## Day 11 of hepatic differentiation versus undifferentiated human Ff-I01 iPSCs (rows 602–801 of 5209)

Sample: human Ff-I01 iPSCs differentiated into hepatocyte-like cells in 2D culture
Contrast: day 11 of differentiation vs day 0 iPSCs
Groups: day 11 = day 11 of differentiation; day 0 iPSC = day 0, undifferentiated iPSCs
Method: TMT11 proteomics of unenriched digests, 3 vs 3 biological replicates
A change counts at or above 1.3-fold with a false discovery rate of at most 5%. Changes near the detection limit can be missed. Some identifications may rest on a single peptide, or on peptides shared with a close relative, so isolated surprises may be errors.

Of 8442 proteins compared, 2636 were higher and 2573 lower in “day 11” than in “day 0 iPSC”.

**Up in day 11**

| symbol | fold change | replicates agreeing |
| --- | --- | --- |
| LLGL2 | 5.5-fold | 3/3 |
| ABHD5 | 5.5-fold | 3/3 |
| SCARB2 | 5.5-fold | 3/3 |
| ATP7B | 5.5-fold | 3/3 |
| ABCC4 | 5.5-fold | 3/3 |
| RAI1 | 5.5-fold | 3/3 |
| ENTPD7 | 5.5-fold | 3/3 |
| MERTK | 5.5-fold | 3/3 |
| EMILIN2 | 5.5-fold | 3/3 |
| GPR39 | 5.5-fold | 2/2 |
| MAGEH1 | 5.5-fold | 2/2 |
| FAM20C | 5.5-fold | 3/3 |
| VIL1 | 5.4-fold | 3/3 |
| PTPRM | 5.4-fold | 3/3 |
| CORO2A | 5.4-fold | 3/3 |
| PLCD1 | 5.4-fold | 3/3 |
| STIM1 | 5.4-fold | 3/3 |
| CERS2 | 5.4-fold | 3/3 |
| SIDT2 | 5.4-fold | 3/3 |
| SH3RF2 | 5.4-fold | 3/3 |
| RHOB | 5.3-fold | 3/3 |
| CLN8 | 5.3-fold | 3/3 |
| MARVELD3 | 5.3-fold | 2/2 |
| MECP2 | 5.3-fold | 3/3 |
| MEIS1 | 5.3-fold | 3/3 |
| ADARB1 | 5.3-fold | 3/3 |
| ENPP2 | 5.3-fold | 3/3 |
| SEC62 | 5.3-fold | 3/3 |
| ORAI1 | 5.2-fold | 3/3 |
| SEMA3E | 5.2-fold | 3/3 |
| LMBR1 | 5.2-fold | 3/3 |
| FABP1 | 5.2-fold | 2/2 |
| LPGAT1 | 5.2-fold | 3/3 |
| DPEP1 | 5.2-fold | 3/3 |
| P4HA1 | 5.2-fold | 3/3 |
| ANO10 | 5.2-fold | 3/3 |
| TBX3 | 5.2-fold | 3/3 |
| FARP1 | 5.1-fold | 3/3 |
| PRSS23 | 5.1-fold | 3/3 |
| HOOK3 | 5.1-fold | 3/3 |
| ADIPOR1 | 5.1-fold | 3/3 |
| MBP | 5.1-fold | 2/2 |
| PALM | 5.1-fold | 3/3 |
| MSMO1 | 5.1-fold | 3/3 |
| SERPINB9 | 5.1-fold | 3/3 |
| ALDH6A1 | 5.1-fold | 3/3 |
| B4GALT7 | 5-fold | 3/3 |
| RAB11FIP3 | 5-fold | 3/3 |
| PXDN | 5-fold | 3/3 |
| TRAK2 | 5-fold | 3/3 |
| DHRS7 | 5-fold | 3/3 |
| LNPEP | 5-fold | 3/3 |
| ZNF525 | 5-fold | 3/3 |
| C2CD2 | 5-fold | 3/3 |
| SLC35F6 | 5-fold | 3/3 |
| DKK1 | 5-fold | 2/2 |
| SIPA1L2 | 4.9-fold | 3/3 |
| MLEC | 4.9-fold | 3/3 |
| FBXO17 | 4.9-fold | 3/3 |
| ENPP4 | 4.9-fold | 3/3 |
| TMT1B | 4.9-fold | 3/3 |
| SEC61B | 4.9-fold | 3/3 |
| ROR2 | 4.9-fold | 3/3 |
| PPL | 4.9-fold | 3/3 |
| COBL | 4.9-fold | 3/3 |
| SLCO2B1 | 4.9-fold | 3/3 |
| SYTL5 | 4.9-fold | 3/3 |
| NAALAD2 | 4.9-fold | 3/3 |
| LRRC1 | 4.9-fold | 3/3 |
| TMEM200B | 4.9-fold | 3/3 |
| SLCO4C1 | 4.9-fold | 2/2 |
| RNF170 | 4.9-fold | 3/3 |
| GREM2 | 4.9-fold | 3/3 |
| NID1 | 4.8-fold | 3/3 |
| KANK4 | 4.8-fold | 3/3 |
| COL5A1 | 4.8-fold | 3/3 |
| SLC22A5 | 4.8-fold | 3/3 |
| POGLUT3 | 4.8-fold | 3/3 |
| SGPP1 | 4.8-fold | 3/3 |
| RAB3IL1 | 4.8-fold | 3/3 |
| ZHX1 | 4.8-fold | 2/2 |
| KLF8 | 4.8-fold | 3/3 |
| DCBLD1 | 4.8-fold | 3/3 |
| CD63 | 4.8-fold | 3/3 |
| GPC6 | 4.8-fold | 3/3 |
| CPE | 4.7-fold | 3/3 |
| DNAJC6 | 4.7-fold | 3/3 |
| ODC1 | 4.7-fold | 2/2 |
| SLC17A5 | 4.7-fold | 3/3 |
| CRIP1 | 4.7-fold | 3/3 |
| ARHGAP29 | 4.7-fold | 3/3 |
| LMF1 | 4.7-fold | 3/3 |
| SUSD2 | 4.7-fold | 3/3 |
| DPY19L1 | 4.7-fold | 3/3 |
| PNMA2 | 4.7-fold | 3/3 |
| C6orf89 | 4.7-fold | 3/3 |
| EPHX1 | 4.6-fold | 3/3 |
| PTTG1IP | 4.6-fold | 3/3 |
| CXXC4 | 4.6-fold | 3/3 |
| LNP | 4.6-fold | 3/3 |

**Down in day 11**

| gene | fold change | replicates agreeing |
| --- | --- | --- |
| HSPB11 | 4.1-fold | 3/3 |
| LHPP | 4.1-fold | 3/3 |
| LTA4H | 4.1-fold | 3/3 |
| NACA | 4-fold | 3/3 |
| PPP1R14B | 4-fold | 3/3 |
| RIC8B | 4-fold | 3/3 |
| CASP9 | 4-fold | 3/3 |
| PKIG | 4-fold | 3/3 |
| YBX3 | 4-fold | 3/3 |
| SPC24 | 4-fold | 3/3 |
| RCOR2 | 4-fold | 3/3 |
| POLE3 | 4-fold | 3/3 |
| STK4 | 4-fold | 3/3 |
| TBCD | 4-fold | 3/3 |
| HSPB1 | 4-fold | 3/3 |
| SH3BGRL | 4-fold | 3/3 |
| MME | 4-fold | 3/3 |
| ORAOV1 | 3.9-fold | 2/2 |
| SHMT1 | 3.9-fold | 3/3 |
| IRF3 | 3.9-fold | 3/3 |
| TBC1D4 | 3.9-fold | 3/3 |
| TTI2 | 3.9-fold | 3/3 |
| PCM1 | 3.9-fold | 3/3 |
| HIRIP3 | 3.9-fold | 3/3 |
| CD9 | 3.9-fold | 3/3 |
| CRIP2 | 3.9-fold | 2/2 |
| NCAPG2 | 3.9-fold | 3/3 |
| UGT8 | 3.9-fold | 3/3 |
| EIF1AD | 3.9-fold | 3/3 |
| PAFAH1B3 | 3.9-fold | 3/3 |
| ECD | 3.9-fold | 3/3 |
| BRCA1 | 3.9-fold | 3/3 |
| KIF15 | 3.9-fold | 3/3 |
| NUF2 | 3.9-fold | 3/3 |
| CHN1 | 3.9-fold | 3/3 |
| CKS1B | 3.9-fold | 3/3 |
| G6PD | 3.9-fold | 3/3 |
| CLIC4 | 3.9-fold | 3/3 |
| PPM1B | 3.8-fold | 3/3 |
| MTRR | 3.8-fold | 3/3 |
| ZWINT | 3.8-fold | 3/3 |
| SULT1A1 | 3.8-fold | 3/3 |
| FSBP | 3.8-fold | 3/3 |
| RNF138 | 3.8-fold | 3/3 |
| SEPT3 | 3.8-fold | 3/3 |
| CSE1L | 3.8-fold | 3/3 |
| SRM | 3.8-fold | 3/3 |
| RAD18 | 3.8-fold | 3/3 |
| AURKB | 3.8-fold | 3/3 |
| DTWD1 | 3.8-fold | 2/2 |
| RAD54B | 3.8-fold | 3/3 |
| SNUPN | 3.8-fold | 3/3 |
| TTC27 | 3.8-fold | 3/3 |
| ALDOC | 3.8-fold | 3/3 |
| ZYX | 3.8-fold | 3/3 |
| THADA | 3.8-fold | 3/3 |
| PMS1 | 3.8-fold | 3/3 |
| LDHA | 3.8-fold | 3/3 |
| INPP5B | 3.8-fold | 3/3 |
| FABP5 | 3.7-fold | 3/3 |
| ENOSF1 | 3.7-fold | 3/3 |
| CTTNBP2 | 3.7-fold | 3/3 |
| YARS1 | 3.7-fold | 3/3 |
| QSER1 | 3.7-fold | 3/3 |
| AARSD1 | 3.7-fold | 3/3 |
| ZNF483 | 3.7-fold | 3/3 |
| LDHB | 3.7-fold | 3/3 |
| PIR | 3.7-fold | 3/3 |
| GABRB3 | 3.7-fold | 2/2 |
| ARFGEF3 | 3.7-fold | 3/3 |
| GIPC3 | 3.7-fold | 2/2 |
| NUDT3 | 3.7-fold | 3/3 |
| MAT2A | 3.7-fold | 3/3 |
| NDC80 | 3.7-fold | 3/3 |
| ARL2 | 3.7-fold | 3/3 |
| IMPDH1 | 3.7-fold | 3/3 |
| TGS1 | 3.7-fold | 3/3 |
| CKS2 | 3.7-fold | 3/3 |
| CTPS1 | 3.6-fold | 3/3 |
| GSTM1 | 3.6-fold | 3/3 |
| KIF18A | 3.6-fold | 3/3 |
| XPOT | 3.6-fold | 3/3 |
| QTRT2 | 3.6-fold | 3/3 |
| IPO9 | 3.6-fold | 3/3 |
| CASP3 | 3.6-fold | 3/3 |
| F5H1R7 | 3.6-fold | 3/3 |
| SMC2 | 3.6-fold | 3/3 |
| AAMP | 3.6-fold | 3/3 |
| MTR | 3.6-fold | 3/3 |
| DCLK1 | 3.6-fold | 3/3 |
| MELK | 3.6-fold | 3/3 |
| HAUS4 | 3.6-fold | 3/3 |
| SSNA1 | 3.6-fold | 3/3 |
| CACYBP | 3.6-fold | 3/3 |
| SMPDL3B | 3.6-fold | 3/3 |
| SH3BGR | 3.6-fold | 3/3 |
| IVNS1ABP | 3.6-fold | 3/3 |
| TTLL12 | 3.6-fold | 3/3 |
| PRUNE1 | 3.6-fold | 3/3 |
| BCAR1 | 3.5-fold | 3/3 |